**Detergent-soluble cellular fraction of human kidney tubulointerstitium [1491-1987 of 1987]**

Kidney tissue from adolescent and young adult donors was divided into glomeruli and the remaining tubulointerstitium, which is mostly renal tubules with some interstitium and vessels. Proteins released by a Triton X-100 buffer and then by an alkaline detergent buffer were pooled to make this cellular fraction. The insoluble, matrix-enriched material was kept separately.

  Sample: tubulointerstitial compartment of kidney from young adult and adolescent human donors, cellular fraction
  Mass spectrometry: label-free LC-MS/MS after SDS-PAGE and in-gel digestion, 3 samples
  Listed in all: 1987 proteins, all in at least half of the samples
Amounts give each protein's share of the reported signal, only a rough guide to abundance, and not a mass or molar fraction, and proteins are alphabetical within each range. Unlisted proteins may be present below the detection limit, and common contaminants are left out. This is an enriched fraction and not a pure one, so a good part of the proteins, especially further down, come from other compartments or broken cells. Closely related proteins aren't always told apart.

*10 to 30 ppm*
  A0A087WUL9 – 26S proteasome non-ATPase regulatory subunit 13
  A0A087WXS7
  ABCC1 – Multidrug resistance-associated protein 1
  ADGRL2 – Adhesion G protein-coupled receptor L2
  ADH1B – Alcohol dehydrogenase 1B
  AIMP2 – Aminoacyl tRNA synthase complex-interacting multifunctional protein 2
  AKR1C3 – Aldo-keto reductase family 1 member C3
  ALCAM – CD166 antigen
  ALG1 – Chitobiosyldiphosphodolichol beta-mannosyltransferase
  ALG2 – cDNA FLJ14908 fis, clone PLACE1005953, highly similar to Alpha-1,3-mannosyltransferase ALG2
  ALG6 – Dolichyl pyrophosphate Man9GlcNAc2 alpha-1,3-glucosyltransferase
  AMACR – cDNA FLJ10050 fis, clone HEMBA1001257, highly similar to Alpha-methylacyl-CoA racemase
  AOX1 – Aldehyde oxidase
  AP3B1 – cDNA FLJ51426, highly similar to Adapter-related protein complex 3 beta-1 subunit
  AP3D1 – Ap3d1 protein
  APOC3 – Apolipoprotein C-III
  ARCN1 – Coatomer subunit delta
  ARFGEF2 – Brefeldin A-inhibited guanine nucleotide-exchange protein 2
  ARG2 – Arginase-2, mitochondrial
  ARMCX1 – Armadillo repeat-containing X-linked protein 1
  ARMCX3 – Armadillo repeat-containing X-linked protein 3
  ARPC1B – Actin-related protein 2/3 complex subunit 1B
  ATL2 – Atlastin-2
  ATP11C – Phospholipid-transporting ATPase
  ATP2C1 – Calcium-transporting ATPase type 2C member 1
  B3GAT3 – Galactosylgalactosylxylosylprotein 3-beta-glucuronosyltransferase
  B4GALT1 – cDNA FLJ52205, highly similar to Beta-1,4-galactosyltransferase 1
  BET1 – BET1 homolog
  BLVRB – Flavin reductase (NADPH)
  BPNT1 – 3'(2'),5'-bisphosphate nucleotidase 1
  BPNT2 – Golgi-resident adenosine 3',5'-bisphosphate 3'-phosphatase
  C1QC – Complement C1q subcomponent subunit C
  C5 – Complement C5
  C6 – Complement component C6
  C8orf82 – UPF0598 protein C8orf82
  C9J7I2 – UPF0505 protein C16orf62
  CA4 – Carbonic anhydrase 4
  CAB39 – Mo25-like protein
  CARD19 – Caspase recruitment domain-containing protein 19
  CARS2 – Probable cysteine--tRNA ligase, mitochondrial
  CAV2 – Caveolin-2
  CD200 – OX-2 membrane glycoprotein
  CDH1 – E-cadherin
  CDH2 – Cadherin-2
  CDHR5 – differentiation-associated catenin regulator
  CDK5RAP3 – CDK5 regulatory subunit-associated protein 3
  CDS1 – Phosphatidate cytidylyltransferase 1
  CEMIP2 – Cell surface hyaluronidase CEMIP2
  CERS4 – Ceramide synthase 4
  CERS6 – Ceramide synthase 6
  CFAP69 – Cilia- and flagella-associated protein 69
  CFHR1 – Complement factor H-related protein 1
  CHD5 – cDNA FLJ44024 fis, clone TESTI4026524, moderately similar to Chromodomain helicase-DNA-binding protein 4
  CLCN3 – H(+)/Cl(-) exchange transporter 3
  CLDN7 – Claudin
  CLDN8 – Claudin-8
  CLPP – ATP-dependent Clp protease proteolytic subunit, mitochondrial
  CLTA – Clathrin light chain A
  CLTB – Clathrin light chain B
  COASY – Bifunctional coenzyme A synthase
  COL14A1 – Collagen alpha-1(XIV) chain
  COLGALT1 – Procollagen galactosyltransferase 1
  COPG1 – Coatomer subunit gamma-1
  COQ3 – Ubiquinone biosynthesis O-methyltransferase, mitochondrial
  COQ8A – Atypical kinase COQ8A, mitochondrial
  CORO2B – Coronin-2B
  CPD – Carboxypeptidase D
  CRELD1 – Cysteine-rich with EGF-like domains 1, isoform CRA_b
  CTBP1 – C-terminal binding protein 1
  CWH43 – cDNA, FLJ79206, weakly similar to Calcofluor white hypersensitive protein
  CYP7B1 – Cytochrome P450 7B1
  D6RB85 – Calnexin
  DARS – aspartyl-tRNA synthetase, isoform CRA_b
  DDX1 – ATP-dependent RNA helicase DDX1
  DEGS1 – Sphingolipid delta(4)-desaturase DES1
  DHX15 – cDNA FLJ55635, highly similar to pre-mRNA-splicing factorATP-dependent RNA helicase DHX15
  DNAJB1 – dnaJ homolog subfamily B member 1
  DNAJB12 – DnaJ (Hsp40) homolog, subfamily B, member 12, isoform CRA_c
  DNM3 – Dynamin-3
  DPP7 – Dipeptidyl peptidase 2
  DTNB – Dystrobrevin
  ECM1 – Extracellular matrix protein 1
  ECSIT – Evolutionarily conserved signaling intermediate in Toll pathway, mitochondrial
  EHD1 – cDNA FLJ55347, highly similar to EH-domain-containing protein 1
  EHD2 – cDNA FLJ53453, highly similar to EH-domain-containing protein 2
  EI24 – Etoposide-induced protein 2.4 homolog
  EIF3E – Eukaryotic translation initiation factor 3 subunit E
  EIF5A – eukaryotic translation initiation factor 5A
  ELOVL1 – Very long chain fatty acid elongase 1
  EMC10 – ER membrane protein complex subunit 10
  EMC8 – ER membrane protein complex subunit 8
  EPB41L1 – Band 4.1-like protein 1
  EPB41L5 – Band 4.1-like protein 5
  EPDR1 – Mammalian ependymin related protein 1
  ERGIC2 – Cd002 protein
  ERGIC3 – Endoplasmic reticulum-Golgi intermediate compartment protein 3
  ERH – Enhancer of rudimentary homolog
  ERLEC1 – Endoplasmic reticulum lectin 1
  F13A1 – cDNA, FLJ93141, highly similar to Homo sapiens coagulation factor XIII, A1 polypeptide (F13A1), mRNA
  FAHD2A – Oxaloacetate tautomerase FAHD2A, mitochondrial
  FAM177A1 – Protein FAM177A1
  FAM234A – Protein FAM234A
  FBN1 – Fibrillin-1
  FDFT1 – squalene synthase
  FGB – Fibrinogen beta chain
  FKBP11 – peptidylprolyl isomerase
  FLII – cDNA FLJ50778, highly similar to Protein flightless-1 homolog
  FOLH1 – FOLH1 protein
  FUCA1 – Tissue alpha-L-fucosidase
  G6PC – Glucose-6-phosphatase, catalytic (Glycogen storage disease type I, von Gierke disease), isoform CRA_a
  G8JLK1 – Vesicle transport protein USE1
  GALE – UDP-galactose-4-epimerase, isoform CRA_b
  GGCX – gamma-glutamyl carboxylase
  GLYATL1 – cDNA FLJ58110, highly similar to Homo sapiens glycine-N-acyltransferase-like 1 (GLYATL1), mRNA
  GNS – N-acetylglucosamine-6-sulfatase
  GOLGA7 – Golgin subfamily A member 7
  GOSR1 – Golgi SNAP receptor complex member 1
  GPD1L – Glycerol-3-phosphate dehydrogenase 1-like protein
  GPR56 – cDNA FLJ54072, highly similar to G-protein coupled receptor 56
  GPRC5A
  GPT – Alanine aminotransferase 1
  GPX8 – Probable glutathione peroxidase 8
  GSDMA – Gasdermin-A
  GSS – Glutathione synthetase
  GTF3C2 – General transcription factor 3C polypeptide 2
  H1-5 – Histone H1.5
  HEXA – HexA protein
  HMOX1 – Heme oxygenase 1
  HP – Haptoglobin
  HPRT1 – Hypoxanthine-guanine phosphoribosyltransferase
  HRG – cDNA, FLJ93914, highly similar to Homo sapiens histidine-rich glycoprotein (HRG), mRNA
  HSD17B7 – 3-keto-steroid reductase/17-beta-hydroxysteroid dehydrogenase 7
  HSDL1 – Inactive hydroxysteroid dehydrogenase-like protein 1
  HSPA2 – Heat shock-related 70 kDa protein 2
  HTATIP2 – Oxidoreductase htatip2
  IBA57 – Iron-sulfur cluster assembly factor IBA57, mitochondrial
  ILF2 – Interleukin enhancer-binding factor 2
  ITFG1 – cDNA FLJ50727, highly similar to T-cell immunomodulatory protein
  ITGB4 – Integrin beta
  ITIH5 – inter-alpha (globulin) inhibitor H5, isoform CRA_e
  ITPRIP – Inositol 1,4,5-trisphosphate receptor-interacting protein
  IYD – Iodotyrosine deiodinase 1
  KARS – cDNA FLJ44621 fis, clone BRACE2016896, highly similar to Lysyl-tRNA synthetase
  KCTD12 – cDNA FLJ46506 fis, clone THYMU3030752, highly similar to BTB/POZ domain-containing protein KCTD12
  LACTB2 – Endoribonuclease LACTB2
  LAMTOR1 – Ragulator complex protein LAMTOR1
  LAMTOR2 – Ragulator complex protein LAMTOR2
  LARS2 – Probable Leucine--tRNA ligase, mitochondrial
  LDAH – Lipid droplet-associated hydrolase
  LGALS8 – Galectin
  LIPA – lipase
  LOC642255 – Diacylglycerol O-acyltransferase 1
  LRRC32 – Transforming growth factor beta activator LRRC32
  LTA4H – Leukotriene A(4) hydrolase
  LY75 – Lymphocyte antigen 75
  LYPLAL1 – Lysophospholipase-like protein 1
  MANF – Mesencephalic astrocyte-derived neurotrophic factor
  MAPK1 – Mitogen-activated protein kinase 1
  MAPK3 – Mitogen-activated protein kinase
  MAT2A – S-adenosylmethionine synthase
  MCAT – Malonyl-CoA-acyl carrier protein transacylase, mitochondrial
  MFAP4 – Microfibril-associated glycoprotein 4
  MFN2 – Mitofusin-2
  MGAT1 – Alpha-1,3-mannosyl-glycoprotein 2-beta-N-acetylglucosaminyltransferase
  MGLL – monoglyceride lipase
  MPV17 – Protein Mpv17
  MRC1 – Mannose receptor
  MRPL1 – Large ribosomal subunit protein uL1m
  MRPL13 – Large ribosomal subunit protein uL13m
  MRPL17 – 39S ribosomal protein L17, mitochondrial
  MRPL37 – 39S ribosomal protein L37, mitochondrial
  MRPL39 – 39S ribosomal protein L39, mitochondrial
  MRPL49 – Large ribosomal subunit protein mL49
  MRPS23 – 28S ribosomal protein S23, mitochondrial
  MRPS27 – cDNA FLJ53652, highly similar to Mitochondrial 28S ribosomal protein S27
  MRPS28 – Mitochondrial ribosomal protein S28 isoform 2
  MRPS34 – Mitochondrial 28S ribosomal protein S34
  MRPS35 – Small ribosomal subunit protein mS35
  MRPS9 – Small ribosomal subunit protein uS9m
  MYO1E – Unconventional myosin-Ie
  MYO5B – Unconventional myosin-Vb
  NAALADL2 – Inactive N-acetylated-alpha-linked acidic dipeptidase-like protein 2
  NADK2 – NAD kinase 2, mitochondrial
  NAPRT – Nicotinate phosphoribosyltransferase
  NAXD – ATP-dependent (S)-NAD(P)H-hydrate dehydratase
  NCALD – Neurocalcin-delta
  NDUFAF2 – NADH dehydrogenase 1 alpha subcomplex assembly factor 2 isoform 4
  NDUFAF3 – NADH dehydrogenase [ubiquinone] 1 alpha subcomplex assembly factor 3
  NDUFAF6 – NADH dehydrogenase (ubiquinone) complex I, assembly factor 6
  NGFR – Tumor necrosis factor receptor superfamily member 16
  NIT1 – Deaminated glutathione amidase
  NOP56 – cDNA FLJ76962, highly similar to Homo sapiens nucleolar protein 5A (56kDa with KKE/D repeat) (NOL5A), mRNA
  NPM1 – Nucleophosmin
  NPNT – Nephronectin
  NSF – cDNA, FLJ78956, highly similar to Vesicle-fusing ATPase
  NUCB2 – Nucleobindin-2
  NUP107 – Nuclear pore complex protein Nup107
  NUP133 – nucleoporin 133kDa, isoform CRA_a
  NUP160 – Nuclear pore complex protein Nup160
  NUP188 – Nucleoporin NUP188
  NUP35 – Nucleoporin NUP35
  ORM1 – Alpha-1-acid glycoprotein 1
  OSBP2 – Oxysterol-binding protein
  OSBPL8 – Oxysterol-binding protein
  P0DOX6 – Immunoglobulin mu heavy chain
  P4HA1 – Prolyl 4-hydroxylase subunit alpha-1
  PACSIN2 – Protein kinase C and casein kinase substrate in neurons 2, isoform CRA_a
  PAH – phenylalanine-4-hydroxylase
  PARP1 – poly
  PARS2 – Probable proline--tRNA ligase, mitochondrial
  PDHX – Pyruvate dehydrogenase protein X component, mitochondrial
  PDLIM5 – enigma homolog
  PDLIM7 – PDZ and LIM domain protein 7
  PDPR – Pyruvate dehydrogenase phosphatase regulatory subunit, mitochondrial
  PDZK1IP1 – PDZK1-interacting protein 1
  PEX11G – Peroxisomal membrane protein 11C
  PEX14 – Peroxisomal membrane protein PEX14
  PFKM – ATP-dependent 6-phosphofructokinase, muscle type
  PGD – 6-phosphogluconate dehydrogenase, decarboxylating
  PHB1 – Prohibitin 1
  PIEZO1 – Piezo-type mechanosensitive ion channel component
  PIGU – cDNA FLJ58335, highly similar to GPI transamidase component PIG-U
  PISD – Phosphatidylserine decarboxylase proenzyme, mitochondrial
  PKLR – pyruvate kinase
  PLD3 – 5'-3' exonuclease PLD3
  PLOD1
  PLSCR3 – Phospholipid scramblase
  PNPT1 – Polyribonucleotide nucleotidyltransferase 1, mitochondrial
  POGLUT3 – Protein O-glucosyltransferase 3
  POLG2 – DNA polymerase subunit gamma-2
  POLR2A – DNA-directed RNA polymerase II subunit RPB1
  POLR2G – DNA-directed RNA polymerase II subunit RPB7
  POSTN – Periostin
  PPIF – Peptidyl-prolyl cis-trans isomerase F, mitochondrial
  PPP1CA – Serine/threonine-protein phosphatase PP1-alpha catalytic subunit
  PRCP – cDNA FLJ57232, highly similar to Lysosomal Pro-X carboxypeptidase
  PRKAR2A – cDNA FLJ75444, highly similar to Homo sapiens protein kinase, cAMP-dependent, regulatory, type II, alpha (PRKAR2A), mRNA
  PRPF6 – Pre-mRNA-processing factor 6
  PRTN3 – Myeloblastin
  PSMA1 – Proteasome subunit alpha type-1
  PSMA2 – Proteasome subunit alpha type-2
  PSMB3 – Proteasome subunit beta type-3
  PSMB4 – Proteasome subunit beta type-4
  PTCD3 – Small ribosomal subunit protein mS39
  PTDSS1 – cDNA FLJ75839, highly similar to Homo sapiens phosphatidylserine synthase 1 (PTDSS1), mRNA
  PTGFRN – PTGFRN protein
  PTPMT1 – Phosphatidylglycerophosphatase and protein-tyrosine phosphatase 1
  PVR – cDNA FLJ36858 fis, clone ASTRO2015185, highly similar to POLIOVIRUS RECEPTOR
  QPRT – nicotinate-nucleotide pyrophosphorylase [carboxylating]
  RAB22A – Ras-related protein Rab-22A
  RAB24 – Ras-related protein Rab-24
  RAB27A – RAB27A protein
  RAB35 – Ras-related protein Rab-35
  RACK1 – Receptor of-activated protein C kinase 1
  REEP6 – Receptor expression-enhancing protein 6
  RHOB – Rho-related GTP-binding protein RhoB
  RHOG – Rho-related GTP-binding protein RhoG
  RMDN3 – Regulator of microtubule dynamics protein 3
  RPL10A – Large ribosomal subunit protein uL1
  RPL13 – Large ribosomal subunit protein eL13
  RPL15 – ribosomal protein L15
  RPL24 – Large ribosomal subunit protein eL24
  RPL3 – Large ribosomal subunit protein uL3
  RPL5 – Large ribosomal subunit protein uL18
  RPS12 – Small ribosomal subunit protein eS12
  RPS6KL1 – Ribosomal protein S6 kinase-like 1
  RRAS2 – Ras-related protein R-Ras2
  RRBP1 – Ribosome-binding protein 1
  S4R3Q9 – Mitochondrial inner membrane protein OXA1L
  SEC24C – cDNA FLJ60345, highly similar to Protein transport protein Sec24C
  SELENOF – Selenoprotein F
  SELT – Selenoprotein T
  SF3A1 – Splicing factor 3A subunit 1
  SIGIRR – Single Ig IL-1-related receptor
  SLC12A4 – Solute carrier family 12 member 4
  SLC16A4 – Monocarboxylate transporter 5
  SLC17A3 – Sodium-dependent phosphate transport protein 4
  SLC22A11 – Solute carrier family 22 member 11
  SLC22A13 – Solute carrier family 22 member 13
  SLC25A10 – Mitochondrial dicarboxylate carrier
  SLC25A46 – Mitochondrial outer membrane protein SLC25A46
  SLC26A1 – Sulfate anion transporter 1
  SLC27A4 – Long-chain fatty acid transport protein 4
  SLC29A1 – Equilibrative nucleoside transporter 1
  SLC30A7 – Zinc transporter 7
  SLC35B1 – Solute carrier family 35 member B1
  SLC41A3 – Solute carrier family 41 member 3
  SLC7A7 – cDNA FLJ53460, highly similar to Y+L amino acid transporter 1
  SLMAP – Sarcolemmal membrane-associated protein
  SMC3 – Structural maintenance of chromosomes protein
  SMPD1 – Sphingomyelin phosphodiesterase 1 isoform 6
  SMU1 – WD40 repeat-containing protein SMU1
  SNAP23 – Synaptosomal-associated protein 23
  SNRPD2 – Small nuclear ribonucleoprotein Sm D2
  SNRPG – SNRPG protein
  SNU13 – NHP2-like protein 1
  SNX9 – cDNA FLJ45417 fis, clone BRHIP3033811, highly similar to Sorting nexin-9
  SOD3 – Superoxide dismutase
  SPARC – Sparc
  SRPR – SRPR protein
  SRSF3 – Serine/arginine-rich-splicing factor 3
  ST13 – Hsc70-interacting protein
  ST14 – Suppressor of tumorigenicity 14 protein homolog
  STX18 – Syntaxin-18
  STX5 – Syntaxin-5
  STX8 – Syntaxin-8
  TALDO1 – Transaldolase
  TGOLN2 – Trans-Golgi network integral membrane protein 2
  THNSL1 – Threonine synthase-like 1
  TIMM17B – Mitochondrial import inner membrane translocase subunit Tim17-B
  TIMM29 – Mitochondrial import inner membrane translocase subunit Tim29
  TMCC3 – Transmembrane and coiled-coil domain family 3, isoform CRA_c
  TMEM143 – Transmembrane protein 143
  TMEM177 – cDNA FLJ39571 fis, clone SKMUS2002084
  TMEM201 – Transmembrane protein 201
  TMEM41A – Transmembrane protein 41A
  TMEM63A – cDNA FLJ12440 fis, clone NT2RM1000131, highly similar to Homo sapiens transmembrane protein 63A (TMEM63A), mRNA
  TMEM87B – Transmembrane protein 87B
  TMOD3 – Uncharacterized protein DKFZp686E1899
  TMTC3 – cDNA FLJ52097, weakly similar to Homo sapiens transmembrane and tetratricopeptide repeat containing 1 (TMTC1), mRNA
  TOLLIP – Toll-interacting protein
  TRA2A – Transformer-2 protein homolog alpha
  TRIM28 – cDNA, FLJ94025, highly similar to Homo sapiens tripartite motif-containing 28 (TRIM28), mRNA
  TRPM4 – Transient receptor potential cation channel subfamily M member 4
  TTC38 – Uncharacterized protein
  TXNDC17 – Thioredoxin domain-containing protein 17
  UBE2D3 – Ubiquitin-conjugating enzyme E2 D3
  UBXN4 – cDNA FLJ58827, highly similar to UBX domain-containing protein 2
  UGP2 – UTP--glucose-1-phosphate uridylyltransferase
  UNC93B1 – Protein unc-93 homolog B1
  UXS1
  VAMP8 – Vesicle-associated membrane protein 8
  VCAM1 – Vascular cell adhesion protein 1
  VMP1 – Vacuole membrane protein 1
  VWA8 – von Willebrand factor A domain-containing protein 8
  YES1 – Tyrosine-protein kinase
  YIPF3 – Protein YIPF
  ZADH2 – Zadh2 protein
  ZDHHC3 – Palmitoyltransferase ZDHHC3
  ZDHHC6 – Palmitoyltransferase ZDHHC6
  ZG16B – Zymogen granule protein 16 homolog B

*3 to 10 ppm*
  A0A024RB27 – hCG24991, isoform CRA_a
  A0A0X9T7V9 – GCT-A4 light chain variable region
  ABCB10 – ATP-binding cassette sub-family B member 10, mitochondrial
  ACBD5 – KIAA1996 protein
  ACLY – ATP-citrate synthase
  ACSL5 – Long-chain-fatty-acid--CoA ligase 5
  ADGRE5 – Adhesion G protein-coupled receptor E5
  ADGRL4 – Adhesion G protein-coupled receptor L4
  AGT – Angiotensinogen (Serine (Or cysteine) proteinase inhibitor, clade A (Alpha-1 antiproteinase, antitrypsin), member 8)
  ARL2 – ADP-ribosylation factor-like protein 2
  ARL8A – ADP-ribosylation factor-like protein 8A
  B3GNT1 – cDNA PSEC0037 fis, clone NT2RP1000800, highly similar to N-acetyllactosaminidebeta-1,3-N-acetylglucosaminyltransferase
  C4A – Complement C4-A
  C7 – cDNA, FLJ93143, highly similar to Homo sapiens complement component 7 (C7), mRNA
  CD14 – Monocyte differentiation antigen CD14
  CD93 – cDNA FLJ60144, highly similar to Complement component C1q receptor
  CDHR2 – Cadherin-related family member 2
  CFI – Light chain of factor I
  CGNL1 – Cingulin-like protein 1
  CLCN5 – H(+)/Cl(-) exchange transporter 5
  CLINT1 – Clathrin interactor 1
  CPT1B – Cpt1B protein
  CROCC – CROCC protein
  CROT – peroxisomal carnitine O-octanoyltransferase
  CTDSPL – CTD small phosphatase-like protein
  CTSS – Cathepsin S
  CYP4F2 – Cytochrome P450 4F2
  DAAM2 – Disheveled-associated activator of morphogenesis 2
  DBI – acyl-CoA-binding protein
  DBN1 – drebrin
  DLG1 – Disks large homolog 1
  DNAJC1 – DnaJ homolog subfamily C member 1
  DNAJC10 – DnaJ homolog subfamily C member 10
  DSCR3 – Down syndrome critical region protein 3
  E7ENN3 – Nesprin-1
  EEF1D – Elongation factor 1-delta
  EEF1E1-BLOC1S5 – EEF1E1-BLOC1S5 readthrough (NMD candidate)
  EIF3A – Eukaryotic translation initiation factor 3 subunit A
  EIF4G1 – eukaryotic translation initiation factor 4 gamma 1
  EIF4G3 – Eukaryotic translation initiation factor 4 gamma 3
  EIF6 – Eukaryotic translation initiation factor 6
  FBLN1 – Fibulin-1
  FBXL20 – F-box/LRR-repeat protein 20
  FDXR – NADPH:adrenodoxin oxidoreductase, mitochondrial
  FKBP8 – peptidylprolyl isomerase
  FOXRED1
  GBF1 – Golgi-specific brefeldin A-resistance guanine nucleotide exchange factor 1
  GCN1L1 – Peroxisome proliferator activated receptor interacting complex protein
  GDE1 – membrane interacting protein of RGS16, isoform CRA_a
  GDI1 – Rab GDP dissociation inhibitor alpha
  GDPD1 – Glycerophosphodiester phosphodiesterase domain-containing protein 1
  GLRX5 – Glutaredoxin-related protein 5, mitochondrial
  GPAT3 – Glycerol-3-phosphate acyltransferase 3
  GSTM5 – glutathione S-transferase
  GSTZ1 – maleylacetoacetate isomerase
  H6PD – GDH/6PGL endoplasmic bifunctional protein
  HIP1R – cDNA FLJ59204, highly similar to Huntingtin-interacting protein 1
  HLA-DQB1 – HLA class II histocompatibility antigen, DQ beta 1 chain
  HLA-F – HLA class I histocompatibility antigen, alpha chain F
  HNRNPH2 – Heterogeneous nuclear ribonucleoprotein H2
  HNRNPL – Heterogeneous nuclear ribonucleoprotein L
  HSPA13 – Heat shock 70 kDa protein 13
  HSPH1 – Heat shock protein 105 kDa
  INPP5K – cDNA FLJ57541, highly similar to Skeletal muscle and kidney-enriched inositol phosphatase
  INSR – Insulin receptor
  IPO5 – cDNA FLJ43041 fis, clone BRTHA3003339, highly similar to Importin beta-3
  LDHD – Probable D-lactate dehydrogenase, mitochondrial
  LPGAT1 – Acyl-CoA:lysophosphatidylglycerol acyltransferase 1
  LRRC8A – Volume-regulated anion channel subunit LRRC8A
  MAN1A2 – Mannosyl-oligosaccharide 1,2-alpha-mannosidase IB
  MARS1 – Methionine--tRNA ligase, cytoplasmic
  MECR – Enoyl-[acyl-carrier-protein] reductase, mitochondrial
  MICU2 – Calcium uptake protein 2, mitochondrial
  MRPL38 – Large ribosomal subunit protein mL38
  MRPL46 – Large ribosomal subunit protein mL46
  MRPS31 – Small ribosomal subunit protein mS31
  MTOR – Serine/threonine-protein kinase mTOR
  MTTP – cDNA FLJ51770, highly similar to Microsomal triglyceride transfer protein large subunit
  MYBBP1A – Myb-binding protein 1A
  MYO18A – cDNA FLJ59649, highly similar to Myosin-18A
  NAGK – N-acetyl-D-glucosamine kinase
  NARS2 – Asparaginyl-tRNA synthetase
  NBAS – neuroblastoma-amplified sequence
  NDRG2 – cytoplasmic protein Ndr1
  NDRG3 – cDNA FLJ54521, highly similar to Protein NDRG3
  NEMP1 – Nuclear envelope integral membrane protein 1
  NIF3L1 – NIF3-like protein 1
  NOC2L – cDNA FLJ14222 fis, clone NT2RP3003992, highly similar to Nucleolar complex protein 2 homolog
  NQO2 – Ribosyldihydronicotinamide dehydrogenase [quinone]
  NUDT21 – Cleavage and polyadenylation-specificity factor subunit 5
  OXSM – 3-oxoacyl-[acyl-carrier-protein] synthase, mitochondrial
  PCBP3 – Poly(rC)-binding protein 3
  PEX3 – Peroxisomal biogenesis factor 3
  PGAP1 – GPI inositol-deacylase
  PIP4P1 – Type 1 phosphatidylinositol 4,5-bisphosphate 4-phosphatase
  PLIN3 – Perilipin-3
  POGLUT1 – Protein O-glucosyltransferase 1
  PPP1CB – Serine/threonine-protein phosphatase PP1-beta catalytic subunit
  PSMC3 – 26S proteasome regulatory subunit 6A
  PSMC6 – 26S proteasome regulatory subunit 10B
  PTDSS2 – Phosphatidylserine synthase 2
  PTER – N-acetyltaurine hydrolase
  PTPRF – cDNA FLJ57217, highly similar to Receptor-type tyrosine-protein phosphatase Fprecursor
  QSOX2 – Sulfhydryl oxidase
  RAB12 – Ras-related protein Rab-12
  RAB8B – Ras-related protein Rab-8B
  RAD21 – Double-strand-break repair protein rad21 homolog
  RARS2 – Probable arginine--tRNA ligase, mitochondrial
  REG1A – Lithostathine-1-alpha
  RMDN2 – Regulator of microtubule dynamics protein 2
  RPS6 – Small ribosomal subunit protein eS6
  RRP1 – Ribosomal RNA processing protein 1 homolog A
  RSL1D1 – Ribosomal L1 domain-containing protein 1
  S6AWF4 – IgG L chain
  SAFB – cDNA FLJ59523, highly similar to Scaffold attachment factor B
  SCRIB – protein scribble homolog
  SEC23A – protein transport protein Sec23A
  SEC23IP – cDNA FLJ55643, highly similar to SEC23-interacting protein
  SERPINC1 – Antithrombin-III
  SGPL1 – Sphingosine-1-phosphate lyase 1
  SIGMAR1 – hCG20471, isoform CRA_c
  SLC22A4 – Solute carrier family 22 member 4
  SLC25A15 – cDNA, FLJ94171, highly similar to Homo sapiens solute carrier family 25 (mitochondrial carrier
  SLC35F6 – Solute carrier family 35 member F6
  SLC5A3 – Sodium/myo-inositol cotransporter
  SLC6A13 – Transporter
  SLC8A1 – Sodium/calcium exchanger 1
  SLCO4C1 – Solute carrier organic anion transporter family member 4C1
  SNAP29 – Synaptosomal-associated protein 29
  SND1 – cDNA, FLJ92620, highly similar to Homo sapiens staphylococcal nuclease domain containing 1 (SND1),mRNA
  SPINT2 – SPINT2 protein
  STAT1 – Signal transducer and activator of transcription 1-alpha/beta
  STEAP4 – Metalloreductase STEAP4
  STX3 – Syntaxin-3
  TBL2 – cDNA FLJ56267, highly similar to Transducin beta-like 2 protein
  TGFB1I1 – Transforming growth factor beta-1-induced transcript 1 protein
  TGFBR2 – receptor protein serine/threonine kinase
  TMEM176A – transmembrane protein 176A
  TMEM176B – cDNA FLJ39985 fis, clone STOMA2000279, highly similar to Homo sapiens LR8 protein (LR8), mRNA
  TMEM50A – Transmembrane protein 50A
  TTC19 – Tetratricopeptide repeat protein 19, mitochondrial
  TUBAL3 – Tubulin alpha chain-like 3
  TUBB3 – tubulin beta chain
  UCHL1 – Ubiquitin carboxyl-terminal hydrolase isozyme L1
  WARS1 – Tryptophan--tRNA ligase, cytoplasmic
  WLS – Protein wntless homolog
  XPO1 – Exportin-1
  YARS2 – Tyrosine--tRNA ligase
  YKT6 – Synaptobrevin homolog YKT6
  ZW10 – Centromere/kinetochore protein zw10 homolog

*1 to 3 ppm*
  GCA – cDNA FLJ52146, highly similar to Grancalcin
  GFAP – Glial fibrillary acidic protein
  ISYNA1 – cDNA FLJ57998, highly similar to Homo sapiens myo-inositol 1-phosphate synthase A1 (ISYNA1), mRNA
  ITGB2 – Integrin beta-2
  LRPAP1 – cDNA, FLJ93097, highly similar to Homo sapiens low density lipoprotein receptor-related protein associated protein 1 (LRPAP1), mRNA
  TMEM209 – Transmembrane protein 209